Title: C52E12.1, RING-type E3 ubiquitin transferase in Caenorhabditis elegans

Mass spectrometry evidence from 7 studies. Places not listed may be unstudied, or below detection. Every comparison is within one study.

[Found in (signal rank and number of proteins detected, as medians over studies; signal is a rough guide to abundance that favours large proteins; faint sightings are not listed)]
  young adult	rank 820 of 5400 (1 study)
  whole organism	rank 1900 of 4100 (2 studies, 1500 to 2200)
  whole body	rank 2800 of 5100 (3 studies, 2300 to 2900)

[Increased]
  UV-B (60 mJ/cm2, 6 h) vs mock treatment, in whole L1 larvae of Caenorhabditis elegans (wild type N2): 1.6-fold (n=5)